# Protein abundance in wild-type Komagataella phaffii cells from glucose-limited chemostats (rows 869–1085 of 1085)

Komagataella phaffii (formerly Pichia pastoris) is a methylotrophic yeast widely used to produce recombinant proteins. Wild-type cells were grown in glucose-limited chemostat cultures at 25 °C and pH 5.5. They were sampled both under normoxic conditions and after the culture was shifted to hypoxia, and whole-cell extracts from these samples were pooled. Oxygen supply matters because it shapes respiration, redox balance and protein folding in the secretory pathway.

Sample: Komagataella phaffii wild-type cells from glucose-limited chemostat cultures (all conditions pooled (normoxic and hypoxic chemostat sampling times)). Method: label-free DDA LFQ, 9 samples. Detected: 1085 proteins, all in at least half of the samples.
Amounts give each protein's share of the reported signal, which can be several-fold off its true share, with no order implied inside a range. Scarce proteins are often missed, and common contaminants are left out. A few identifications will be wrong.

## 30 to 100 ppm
* Transcription factor of the ATF/CREB family (ACA1)
* Altered inheritance of mitochondria protein 41 (AIM41)
* ATPase of the ATP-binding cassette (ARB1-1)
* Chorismate mutase (ARO7)
* Actin-related protein 5 (ARP5)
* Autophagy-related protein 18 (ATG18-1)
* F1 sector of mitochondrial F1F0 ATP synthase assembly (ATP11)
* Geranylgeranyl transferase type-2 subunit alpha (BET4)
* Actin polymerization regulator (BZZ1)
* CCR4-NOT regulatory complex component (CAF16)
* Component of the septin ring, required for cytokinesis (CDC10)
* Cyclin-dependent kinase catalytic subunit (CDC28)
* Component of the septin ring that is required for cytokinesis (CDC3)
* Calcium-binding component of the spindle pole body (SPB) half-bridge (CDC31)
* Clu domain-containing protein (CLU1)
* 2-methoxy-6-polyprenyl-1,4-benzoquinol methylase, mitochondrial (COQ5)
* Paf1 complex component (CTR9)
* Defective in cullin neddylation protein (DCN1)
* Exosome core complex catalytic subunit (DIS3)
* Thiol peroxidase (DOT5)
* Dolichol-phosphate mannosyltransferase subunit 1 (DPM1)
* 3-methyl-2-oxobutanoate hydroxymethyltransferase (ECM31)
* rRNA-processing protein EFG1 (EFG1)
* Elongator complex protein 4 (ELP4)
* Clathrin recruitment epsin-like protein (ENT3)
* Ribosome biogenesis protein ERB1 (ERB1)
* Mevalonate kinase (ERG12)
* C-22 sterol desaturase (ERG5)
* Ferro-O2-oxidoreductase (FET3)
* Polyamine oxidase (FMS1-2)
* Transcription of iron regulon negative regulator (FRA1-2)
* Translation initiation factor eIF-2B subunit epsilon (GCD6)
* Translation initiation factor eIF-2B subunit beta (GCD7)
* ADP-ribosylation factor GTPase-activating protein (GCS1)
* Mitochondrial GTP/GDP transporter (GGC1)
* Glucose-induced degradation complex subunit (GID7)
* Nuclear pore complex associated RNA export factor (GLE2)
* Transcriptional activator HAP2 (HAP2)
* Putative sphingolipid transfer protein (HET1)
* Aspartokinase (HOM3)
* Heat shock transcription factor (HSF1)
* Putative chaperone and cysteine protease (HSP31)
* Elongator complex protein 1 (IKI3)
* Eukaryotic translation initiation factor 3 subunit E (INT6)
* ER-plasma membrane tethering protein (IST2)
* Negative regulator of mitotic exit (KEL2)
* 40S ribosome biogenesis (KRI1)
* Actin assembly factor (LAS17)
* Methionine aminopeptidase (MAP1)
* DNA replication licensing factor MCM4 (MCM4)
* 3(2),5-bisphosphate nucleotidase (MET22)
* Folylpolyglutamate synthase (MET7)
* Mitochondrial genome maintenance protein MGM101 (MGM101)
* Small subunit (SSU) processome component (MPP10)
* 37S ribosomal protein, mitochondrial (MRP21)
* 54S ribosomal protein, mitochondrial (MRP49)
* 54S ribosomal protein L4, mitochondrial (MRPL4)
* 37S ribosomal protein S16, mitochondrial (MRPS16)
* Exosome non-catalytic core component (MTR3)
* Nuclear mRNA export and poly(A) tail length control protein (NAB2)
* 37S ribosomal protein, mitochondrial (NAM9)
* U3 snoRNP protein (NAN1)
* Proteasome-interacting protein (NAS2)
* Putative high mobility group proteins (NHP10)
* Subunit of mitochondrial NADH:ubiquinone oxidoreductase (Complex I) (NIMM)
* 60S ribosome subunit biogenesis protein NIP7 (NIP7)
* 25S rRNA (Cytosine(2870)-C(5))-methyltransferase (NOP2)
* RSC chromatin remodeling complex component (NPL6)
* Trehalase (NTH1)
* NADH dehydrogenase [ubiquinone] flavoprotein 1, mitochondrial (NUBM)
* NADPH oxidoreductase containing flavin mononucleotide (OYE3-2)
* Polyamine acetyltransferase (PAA1)
* Deadenylation-dependent mRNA-decapping factor (PAT1)
* Phosphoenolpyruvate carboxykinase (ATP) (PCK1)
* Chaperone and import receptor for newly-synthesized class I PMPs (PEX19)
* Acid phosphatase (PHO5)
* [PSI+] inducibility protein 3 (PIN3)
* CCT complex interacting protein (PLP2)
* Dolichyl-phosphate-mannose--protein mannosyltransferase (PMT1)
* Dolichyl-phosphate-mannose--protein mannosyltransferase (PMT2)
* zf-C2HC5 domain-containing protein (PP7435_Chr1-0034)
* Uncharacterized protein (PP7435_Chr1-0172)
* Uncharacterized protein (PP7435_Chr1-0722)
* OTU domain-containing protein (PP7435_Chr1-0827)
* Uncharacterized protein (PP7435_Chr1-1031)
* RRM domain-containing protein (PP7435_Chr1-1426)
* 3--5 exonuclease and endonuclease (PP7435_Chr2-0226)
* Mitochondrial 15S rRNA processing factor CCM1 (PP7435_Chr2-0310)
* Uncharacterized protein (PP7435_Chr2-0326)
* MICOS complex subunit (PP7435_Chr2-0369)
* Glutathione S-transferase UstS-like C-terminal domain-containing protein (PP7435_Chr2-0527)
* Pyr_redox_2 domain-containing protein (PP7435_Chr2-0539)
* 5-deoxynucleotidase (PP7435_Chr2-0550)
* TMF_TATA_bd domain-containing protein (PP7435_Chr2-0598)
* DUF4110 domain-containing protein (PP7435_Chr2-0667)
* Xylose and arabinose reductase (PP7435_Chr2-0714)
* Protein HRI1 (PP7435_Chr2-0850)
* Ubiquitin-like domain-containing protein (PP7435_Chr2-1234)
* Uncharacterized protein (PP7435_Chr3-0146)
* eIF3h_C domain-containing protein (PP7435_Chr3-0223)
* FAR1 domain-containing protein (PP7435_Chr3-0276)
* Myb-like domain-containing protein (PP7435_Chr3-0675)
* Uncharacterized protein (PP7435_Chr3-0678)
* RRM domain-containing protein (PP7435_Chr3-1030)
* AMMECR1 domain-containing protein (PP7435_Chr3-1176)
* Mitochondrial presequence protease (PP7435_Chr3-1435)
* Uncharacterized protein (PP7435_Chr4-0154)
* Uncharacterized protein (PP7435_Chr4-0178)
* RanBD1 domain-containing protein (PP7435_Chr4-0354)
* J domain-containing protein (PP7435_Chr4-0568)
* Uncharacterized protein (PP7435_Chr4-0658)
* Putative 6-phosphofructo-2-kinase/fructose-2,6-bisphosphatase (PP7435_Chr4-0736)
* Topoisomerase I damage affected protein 2 (PP7435_Chr4-1708)
* Gamma-glutamyl kinase (PRO1)
* RNA helicase (PRP43)
* Mitochondrial type 2C protein phosphatase (PP2C) (PTC5)
* DNA-binding protein RAP1 (RAP1)
* Protein phosphatase type 1 regulatory subunit (REG1)
* Putative Rheb-related GTPase (RHB1)
* Ribosome biogenesis and translation initiation and termination protein (RLI1)
* DNA-directed RNA polymerase subunit beta (RPA135)
* DNA-directed RNA polymerase subunit (RPA190)
* RNA polymerase II subunit B44 (RPB3)
* DNA-directed RNA polymerases I and III subunit RPAC1 (RPC40)
* Ribosome production factor 2 homolog (RPF2)
* 26S proteasome regulatory subunit (RPN12)
* 26S proteasome regulatory subunit (RPN7)
* 26S proteasome regulatory subunit (RPN8)
* 60S ribosomal protein P1-alpha (RPP1A)
* 40S ribosomal protein S22-A (RPS22A)
* RQC (Ribosome quality control complex) component (RQC2)
* Ribosome biogenesis involved protein (RRB1)
* Ribosomal RNA-processing protein 40 (RRP40)
* Pre-mRNA-splicing factor (RSE1)
* 37S ribosomal protein S10, mitochondrial (RSM10)
* 37S ribosomal protein S7, mitochondrial (RSM7)
* COPII vesicle coat component (SEC24)
* Coatomer subunit beta (SEC26)
* Coatomer subunit beta (SEC27)
* Sec61p translocation complex subunit (SEC61)
* RSC chromatin remodeling complex component (SFH1)
* Cochaperone protein (SGT1)
* Protein phosphatase 1 negative regulatory subunit (SIS2)
* Phosphoinositide PI4,5P(2) binding protein (SLM1)
* Peroxisomal 2,4-dienoyl-CoA reductase (SOU1-1)
* Spermidine synthase (SPE3)
* Transcription elongation factor SPT5 (SPT5)
* Transcription elongation factor Spt6 (SPT6)
* Signal recognition particle subunit SRP72 (SRP72)
* Putative stomatin family protein (STM2)
* Transcriptional coactivator (SUB1)
* ER-plasma membrane tethering protein (TCB3)
* T-complex protein 1 subunit alpha (TCP1)
* Transcription initiation factor IIF subunit alpha (TFG1)
* Eukaryotic translation initiation factor 3 subunit I (TIF34)
* Mitochondrial import inner membrane translocase subunit TIM50 (TIM50)
* Aminopeptidase (TMA108)
* TOM (Translocase of outer membrane) complex component (TOM40)
* Phosphoribosylanthranilate isomerase (TRP1)
* Ubiquitin-conjugating enzyme subunit (UBC4)
* Ubiquitin binding protein (UFD1)
* 4-aminobutyrate aminotransferase (UGA1-2)
* Orotate phosphoribosyltransferase (URA5)
* Uricase (URO1)
* Putative universal stress protein (USP1)
* Small subunit (SSU) processome component (UTP14)
* V-type proton ATPase subunit a (VPH1)
* Vacuolar protein sorting-associated protein 1 (VPS1)
* Vacuolar protein sorting-associated protein 21 (VPS21)
* V-SNARE (VTI1)
* Dolichyl-diphosphooligosaccharide--protein glycosyltransferase subunit WBP1 (WBP1)
* 5-3 exoribonuclease 1 (XRN1)
* AP-1-like transcription factor (YAP1)
* Endoplasmic reticulum transmembrane protein (YET3)
* Rab family GTPase (YPT32)
* Ribosome biogenesis protein YTM1 (YTM1)

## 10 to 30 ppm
* Electron transfer flavoprotein-ubiquinone oxidoreductase (CIR2)
* Dcp1p-Dcp2p decapping enzyme complex catalitic subunit (DCP2)
* Vacuolar protein-sorting-associated protein 46 (DID2)
* Golgi SNAP receptor complex member 1 (GOS1)
* Histone acetyltransferase complex subunit (HAT2-2)
* Porphobilinogen deaminase (HEM3)
* Acetolactate synthase (ILV2)
* Non-specific serine/threonine protein kinase (KIN2)
* Exportin-T (LOS1)
* DNA replication licensing factor MCM2 (MCM2)
* Mitochondrial fission protein (MDV1)
* Precorrin-2 dehydrogenase (MET1)
* Microtubules assembly and stabilization protein (MHP1)
* Pbp1p associating protein (MKT1)
* CPF cleavage and polyadenylation factor subunit (MPE1)
* 54S ribosomal protein L38, mitochondrial (MRPL38)
* High affinity methionine permease (MUP1-1)
* Subunit of mitochondrial NADH:ubiquinone oxidoreductase (Complex I) (NUZM)
* Glucose deprivation induced stress granules component (PBP1)
* Peptide hydrolase (PFF1)
* Prohibitin (PHB2)
* Glyco_hydro_63 domain-containing protein (PP7435_Chr3-0074)
* Uncharacterized protein (PP7435_Chr3-0138)
* Uncharacterized protein (PP7435_Chr3-0542)
* Carboxypeptidase (PP7435_Chr3-0568)
* Uncharacterized protein (PP7435_Chr3-0896)
* Protein SIP5 (PP7435_Chr4-0574)
* Cytochrome b-c1 complex subunit 8 (QCR8)
* Ribosomal protein lysine methyltransferase (RKM2)
* RNA polymerase III subunit C53 (RPC53)
* Ribosomal RNA-processing protein 4 (RRP4)
* Exosome non-catalytic core component (RRP42)
* RSC chromatin remodeling complex component (RSC4)
* Protein kinase domain-containing protein (RTK1)
* Phosphoinositide phosphatase (SAC1)
* Vesicle trafficking between the ER and Golgi (SLY1)
* TIM23 complex subunit (TIM44)
* tRNA methyltransferase (TRM2)
* Ubiquitin carboxyl-terminal hydrolase (UBP14)
* NEDD8-activating enzyme E1 regulatory subunit (ULA1)
* Vacuolar import and degradation protein 27 (VID27)